== Bcl3 (B-cell lymphoma 3 protein homolog), Mus musculus ==

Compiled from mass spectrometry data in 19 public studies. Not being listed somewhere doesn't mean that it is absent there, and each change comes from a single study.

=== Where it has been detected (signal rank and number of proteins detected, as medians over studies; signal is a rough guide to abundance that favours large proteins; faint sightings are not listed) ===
- Th2 cells [#3000 of 7200 (2 studies, 1600 to 4400)]
- Hepa 1-6 cells [#3800 of 7800 (1 study)]
- lymph node T cells [#4500 of 7000 (1 study)]
- spinal cord macrophages [#5100 of 8400 (1 study)]
- B cells [#4800 of 7000 (2 studies, 4400 to 5100)]
- embryonic stem cells [#5000 of 7300 (2 studies, 4300 to 5700)]

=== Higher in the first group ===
- LPS + IL-4 stimulation vs naive [primary B cells from mouse lymph nodes, activated in culture]: 3.8× (n=3)
- LPS and IL-4 (24 h) vs naive [CD19+ B cells sorted from lymph nodes of adult C57BL/6 mice]: 2× (n=3)
- TLR9 ligand added vs none, in wild-type B cells stimulated with anti-IgM and anti-CD40 [splenic CD23+ B cells from mice, purified and stimulated in vitro]: 2.5× (n=4)
- TLR9 ligand added vs none, in Rock1 knockout B cells stimulated with anti-IgM and anti-CD40 [splenic CD23+ B cells from mice, purified and stimulated in vitro]: 2.4× (n=4)
- DSS colitis day 10 vs healthy [decellularized extracellular matrix of colon from mice]: 4.8× (n=5)
- wild-type C. rodentium-attached cells (6 dpi) vs uninfected [EpCAM+ colonic epithelial cells sorted from distal colon of C57BL/6 mice]: 1.7× (n=3)
- LPS (24 h) vs untreated, in Kdm5b knockout cells [immortalized adult-derived mouse microglial (IMG) cells]: 1.8× (n=3)
- wild-type Citrobacter rodentium infection vs uninfected [intestinal epithelial cells isolated from the colon of mice]: 1.9× (n=2)
- 450 mOsm/l medium vs 350 mOsm/l control, both at 37 °C [quiescent primary lung fibroblasts from mice, grown to confluence in culture]: 1.6× (n=2)
- CpG vs mock [MutuDC dendritic cell line from mouse]: quantified only in CpG (n=3)
- imiquimod with vehicle gel vs vehicle gel only [back skin of adult mice]: quantified only in IMQ + vehicle (n=6)
- IL-1β and IL-23 (psoriatic) vs IL-7 alone (homeostatic) [in vitro-expanded IL-17-producing γδ T cells from mouse lymph nodes]: 1.9× (n=12)

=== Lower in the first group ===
- activated vs naive [primary B cells from mouse lymph nodes]: 4.8× (n=3)
- anti-IgM (40 h) vs naive [B cells purified from lymph nodes of adult C57BL/6 mice]: quantified only in naive (n=3)
- anti-IgM + anti-CD40 (40 h) vs naive [B cells purified from lymph nodes of adult C57BL/6 mice]: 2.4× (n=3)
- anti-IgM + anti-CD40 + IL-4 (40 h) vs naive [B cells purified from lymph nodes of adult C57BL/6 mice]: 2.6× (n=3)
- anti-IgM + IL-4 (40 h) vs naive [B cells purified from lymph nodes of adult C57BL/6 mice]: 2.8× (n=3)
- 48 h of epiblast-like cell induction vs untreated [mouse embryonic stem cells (E14TG2a) differentiated towards epiblast-like cells]: quantified only in 0 min (n=4)
- 72 h of epiblast-like cell induction vs untreated [mouse embryonic stem cells (E14TG2a) differentiated towards epiblast-like cells]: quantified only in 0 min (n=4)
- 6-AN/Cys@ZIF-8 (24 h) vs untreated [mouse Hepa1-6 hepatoma cells]: 3.3× (n=4)
- anti-IL-17RA antibody vs vehicle gel, both with imiquimod [back skin of adult mice]: 2× (n=6)

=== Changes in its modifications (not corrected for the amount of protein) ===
- S377 phosphorylation (Q9Z2F6): 72 h of epiblast-like cell induction vs untreated [mouse embryonic stem cells (E14TG2a) differentiated towards epiblast-like cells]: quantified only in 0 min (n=4)
- S39 phosphorylation (Q9Z2F6): HBSS starvation (1 h) vs fed DMEM, in ULK1-re-expressing cells [ULK1/ULK2 double knockout mouse embryonic fibroblasts]: 1.6× lower (n=5)